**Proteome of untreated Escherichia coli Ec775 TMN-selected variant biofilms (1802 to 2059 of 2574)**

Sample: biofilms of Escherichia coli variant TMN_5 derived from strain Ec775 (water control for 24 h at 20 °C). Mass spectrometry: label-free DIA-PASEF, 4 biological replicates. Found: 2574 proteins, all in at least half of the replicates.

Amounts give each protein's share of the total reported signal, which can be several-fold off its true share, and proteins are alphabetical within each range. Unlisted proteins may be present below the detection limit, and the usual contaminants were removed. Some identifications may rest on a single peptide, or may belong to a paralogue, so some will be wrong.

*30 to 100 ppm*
gene	protein
aat	Leucyl/phenylalanyl-tRNA--protein transferase
aceK	Isocitrate dehydrogenase kinase/phosphatase
acpT	4'-phosphopantetheinyl transferase AcpT
alkA	DNA-3-methyladenine glycosylase 2
allE	(S)-ureidoglycine aminohydrolase
argE	Acetylornithine deacetylase
argH	Argininosuccinate lyase
avtA	Valine--pyruvate aminotransferase
barA	Signal transduction histidine-protein kinase BarA
basS	Sensor protein BasS
birA	Bifunctional ligase/repressor BirA
ccmE	Cytochrome c-type biogenesis protein CcmE
cedA	Cell division activator CedA
cfa	Cyclopropane-fatty-acyl-phospholipid synthase
dctR	HTH-type transcriptional regulator DctR
dcuR	Transcriptional regulatory protein DcuR
decR	DNA-binding transcriptional activator DecR
dgcQ	Probable diguanylate cyclase DgcQ
dosC	Diguanylate cyclase DosC
dtd	D-aminoacyl-tRNA deacylase
dusC	tRNA-dihydrouridine(16) synthase
ebgR	HTH-type transcriptional regulator EbgR
emtA	Endo-type membrane-bound lytic murein transglycosylase A
envZ	Sensor histidine kinase EnvZ
eptA	Phosphoethanolamine transferase EptA
eutC	Ethanolamine ammonia-lyase small subunit
fetB	Probable iron export permease protein FetB
fliG	Flagellar motor switch protein FliG
fpr	Flavodoxin/ferredoxin--NADP reductase
gfcD	Uncharacterized lipoprotein GfcD
glpC	Anaerobic glycerol-3-phosphate dehydrogenase subunit C
hcxB	Hydroxycarboxylate dehydrogenase B
hycG	Formate hydrogenlyase subunit 7
kdpE	KDP operon transcriptional regulatory protein KdpE
lgt	Phosphatidylglycerol--prolipoprotein diacylglyceryl transferase
livK	Leucine-specific-binding protein
lolE	Lipoprotein-releasing system transmembrane protein LolE
lpxL	Lipid A biosynthesis lauroyltransferase
malI	Maltose regulon regulatory protein MalI
malT	HTH-type transcriptional regulator MalT
mgsA	Methylglyoxal synthase
mrdB	Peptidoglycan glycosyltransferase MrdB
mutY	Adenine DNA glycosylase
nadB	L-aspartate oxidase
narP	Nitrate/nitrite response regulator protein NarP
narV	Respiratory nitrate reductase 2 gamma chain
nrdD	Anaerobic ribonucleoside-triphosphate reductase
opgE	Phosphoethanolamine transferase OpgE
paaZ	Bifunctional protein PaaZ
panE	2-dehydropantoate 2-reductase
pdeB	Probable cyclic di-GMP phosphodiesterase PdeB
plaP	Low-affinity putrescine importer PlaP
potG	Putrescine transport ATP-binding protein PotG
priB	Replication restart protein PriB
rlmD	23S rRNA (uracil(1939)-C(5))-methyltransferase RlmD
rnm	5'-3' exoribonuclease Rnm
rpoH	RNA polymerase sigma factor RpoH
sapD	Putrescine export system ATP-binding protein SapD
sapF	Putrescine export system ATP-binding protein SapF
surE	5'/3'-nucleotidase SurE
tamA	Translocation and assembly module subunit TamA
tonB	Protein TonB
truC	tRNA pseudouridine synthase C
ugd	UDP-glucose 6-dehydrogenase
uspD	Universal stress protein D
waaY	Lipopolysaccharide core heptose(II) kinase WaaY
yacC	Uncharacterized protein YacC
ybcK	Uncharacterized protein YbcK
ybhF	Probable multidrug ABC transporter ATP-binding protein YbhF
ybiA	N-glycosidase YbiA
ydcK	Uncharacterized acetyltransferase YdcK
yeaE	Methylglyoxal reductase YeaE
yfcL	Uncharacterized protein YfcL
yfgJ	Uncharacterized protein YfgJ
yfjD	UPF0053 inner membrane protein YfjD
ygaP	Thiosulfate sulfurtransferase YgaP
ygfM	Uncharacterized protein YgfM
yjiL	Uncharacterized protein YjiL
yjiN	Uncharacterized protein YjiN
yjjA	Uncharacterized protein YjjA
yjjU	Uncharacterized protein YjjU
ymgD	Uncharacterized protein YmgD
yniB	Uncharacterized protein YniB
yodC	Uncharacterized protein YodC
yrfF	Putative membrane protein IgaA homolog

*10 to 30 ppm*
gene name	description
abgA	p-aminobenzoyl-glutamate hydrolase subunit A
allA	Ureidoglycolate lyase
ampC	Beta-lactamase
ampE	Protein AmpE
arfB	Peptidyl-tRNA hydrolase ArfB
argC	N-acetyl-gamma-glutamyl-phosphate reductase
artQ	Arginine ABC transporter permease protein ArtQ
bcr	Bicyclomycin resistance protein
bioH	Pimeloyl-[acyl-carrier protein] methyl ester esterase
bolA	DNA-binding transcriptional regulator BolA
btuD	Vitamin B12 import ATP-binding protein BtuD
ccmH	Cytochrome c-type biogenesis protein CcmH
chbF	6-phospho-beta-glucosidase
chbG	Chitooligosaccharide deacetylase ChbG
cheZ	Protein phosphatase CheZ
citD	Citrate lyase acyl carrier protein
clcA	H(+)/Cl(-) exchange transporter ClcA
csrD	RNase E specificity factor CsrD
cvrA	K(+)/H(+) antiporter NhaP2
dauA	C4-dicarboxylic acid transporter DauA
dinI	DNA damage-inducible protein I
dlgD	2,3-diketo-L-gulonate reductase
dmsD	Tat proofreading chaperone DmsD
dnaG	DNA primase
dnaT	Replication restart protein DnaT
dpiA	Transcriptional regulatory protein DpiA
dxr	1-deoxy-D-xylulose 5-phosphate reductoisomerase
etk	Tyrosine-protein kinase etk
eutB	Ethanolamine ammonia-lyase large subunit
feoB	Fe(2+) transporter FeoB
fes	Iron(III) enterobactin esterase
fhlA	Formate hydrogenlyase transcriptional activator FhlA
finO	Fertility inhibition protein
folK	2-amino-4-hydroxy-6-hydroxymethyldihydropteridine pyrophosphokinase
gadE	Transcriptional regulator GadE
gadW	HTH-type transcriptional regulator GadW
ghrA	Glyoxylate/hydroxypyruvate reductase A
glcA	Glycolate permease GlcA
glcD	Glycolate oxidase subunit GlcD
glcE	Glycolate oxidase subunit GlcE
glsA1	Glutaminase 1
gntT	High-affinity gluconate transporter
gph	Phosphoglycolate phosphatase
gudD	Glucarate dehydratase
hcr	NADH oxidoreductase HCR
helD	DNA helicase IV
hemD	Uroporphyrinogen-III synthase
hemF	Oxygen-dependent coproporphyrinogen-III oxidase
hexR	HTH-type transcriptional regulator HexR
hipA	Serine/threonine-protein kinase toxin HipA
hslR	Heat shock protein 15
hyaF	Hydrogenase-1 operon protein HyaF
hypA	Hydrogenase maturation factor HypA
iap	Alkaline phosphatase isozyme conversion protein
inaA	Protein InaA
ispD	2-C-methyl-D-erythritol 4-phosphate cytidylyltransferase
kefC	Glutathione-regulated potassium-efflux system protein KefC
kefF	Glutathione-regulated potassium-efflux system ancillary protein KefF
leuA	2-isopropylmalate synthase
lpxB	Lipid-A-disaccharide synthase
lsrA	Autoinducer 2 import ATP-binding protein LsrA
ltnD	L-threonate dehydrogenase
lysA	Diaminopimelate decarboxylase
lysP	Lysine-specific permease LysP
malZ	Maltodextrin glucosidase
mazG	Nucleoside triphosphate pyrophosphohydrolase
mdtA	Multidrug resistance protein MdtA
mepK	Peptidoglycan L,D-endopeptidase MepK
metF	5,10-methylenetetrahydrofolate reductase
mnmC	tRNA 5-methylaminomethyl-2-thiouridine biosynthesis bifunctional protein MnmC
mntR	Transcriptional regulator MntR
modF	ABC transporter ATP-binding protein ModF
mtlR	Mannitol operon repressor
nanK	N-acetylmannosamine kinase
nanM	N-acetylneuraminate epimerase
narX	Nitrate/nitrite sensor protein NarX
nemR	HTH-type transcriptional repressor NemR
nhaB	Na(+)/H(+) antiporter NhaB
nuoM	NADH-quinone oxidoreductase subunit M
oppB	Oligopeptide transport system permease protein OppB
otnI	2-oxo-tetronate isomerase
pabA	Aminodeoxychorismate synthase component 2
pabB	Aminodeoxychorismate synthase component 1
pbpG	D-alanyl-D-alanine endopeptidase
pdeA	Probable cyclic di-GMP phosphodiesterase PdeA
pdeG	Probable cyclic di-GMP phosphodiesterase PdeG
pdxA	4-hydroxythreonine-4-phosphate dehydrogenase
phoA	Alkaline phosphatase
pldB	Lysophospholipase L2
plsY	Probable glycerol-3-phosphate acyltransferase
potB	Spermidine/putrescine transport system permease protein PotB
puuB	Gamma-glutamylputrescine oxidoreductase
puuC	NADP/NAD-dependent aldehyde dehydrogenase PuuC
puuD	Gamma-glutamyl-gamma-aminobutyrate hydrolase PuuD
ratA	Ribosome association toxin RatA
rbsD	D-ribose pyranase
recB	RecBCD enzyme subunit RecB
recC	RecBCD enzyme subunit RecC
rimI	[Ribosomal protein bS18]-alanine N-acetyltransferase
rnt	Ribonuclease T
rsxC	Ion-translocating oxidoreductase complex subunit C
sanA	Protein SanA
sapC	Putrescine export system permease protein SapC
scpA	Methylmalonyl-CoA mutase
sdiA	Regulatory protein SdiA
srkA	Stress response kinase A
srlB	PTS system glucitol/sorbitol-specific EIIA component
tabA	Toxin-antitoxin biofilm protein TabA
tilS	tRNA(Ile)-lysidine synthase
treF	Cytoplasmic trehalase
treR	HTH-type transcriptional regulator TreR
trhO	tRNA uridine(34) hydroxylase
trpC	Tryptophan biosynthesis protein TrpCF
trpE	Anthranilate synthase component 1
tusC	Protein TusC
uspC	Universal stress protein C
waaC	Lipopolysaccharide heptosyltransferase 1
yaiW	Uncharacterized protein YaiW
ybaL	Putative cation/proton antiporter YbaL
ybaT	Inner membrane transport protein YbaT
ybgC	Acyl-CoA thioester hydrolase YbgC
ybhL	Inner membrane protein YbhL
ybiW	Probable dehydratase YbiW
ybjI	5-amino-6-(5-phospho-D-ribitylamino)uracil phosphatase YbjI
ybjN	Uncharacterized protein YbjN
ycgR	Flagellar brake protein YcgR
yciT	Uncharacterized HTH-type transcriptional regulator YciT
ycjY	Uncharacterized protein YcjY
ydcI	Uncharacterized HTH-type transcriptional regulator YdcI
ydcR	Uncharacterized HTH-type transcriptional regulator YdcR
yddE	Uncharacterized isomerase YddE
ydiY	Uncharacterized protein YdiY
ydjE	Inner membrane metabolite transport protein YdjE
yecR	Uncharacterized protein YecR
yegR	Uncharacterized protein YegR
yfgG	Protein YfgG
ygaZ	Inner membrane protein YgaZ
ygbI	Uncharacterized HTH-type transcriptional regulator YgbI
ygdG	Flap endonuclease Xni
ygeR	Uncharacterized lipoprotein YgeR
ygfA	5-formyltetrahydrofolate cyclo-ligase
yggU	UPF0235 protein YggU
yghB	Inner membrane protein YghB
yhbP	UPF0306 protein YhbP
yhhT	Putative transport protein YhhT
yhjD	Inner membrane protein YhjD
yiaC	Peptidyl-lysine N-acetyltransferase YiaC
yiaO	2,3-diketo-L-gulonate-binding periplasmic protein YiaO
yiaU	Uncharacterized HTH-type transcriptional regulator YiaU
yibA	Protein YibA
yibQ	Uncharacterized protein YibQ
yibT	Uncharacterized protein YibT
yicH	AsmA family protein YicH
yieL	Uncharacterized protein YieL
yijO	Uncharacterized HTH-type transcriptional regulator YijO
yjcO	Sel1-repeat-containing protein YjcO
yjhG	D-xylonate dehydratase YjhG
yjhP	Uncharacterized protein YjhP
yliI	Aldose sugar dehydrogenase YliI
ymjA	Uncharacterized protein YmjA
yncG	Uncharacterized GST-like protein YncG
ynfE	Putative dimethyl sulfoxide reductase chain YnfE
yoaA	ATP-dependent DNA helicase YoaA
yoaE	UPF0053 inner membrane protein YoaE
yohD	Inner membrane protein YohD
yojI	ABC transporter ATP-binding/permease protein YojI
yqaB	Fructose-1-phosphate phosphatase YqaB
yqeG	Inner membrane transport protein YqeG
yqiA	Esterase YqiA
yraR	Putative NAD(P)-binding protein YraR
yrfG	GMP/IMP nucleotidase YrfG
zntB	Zinc transport protein ZntB
znuC	Zinc import ATP-binding protein ZnuC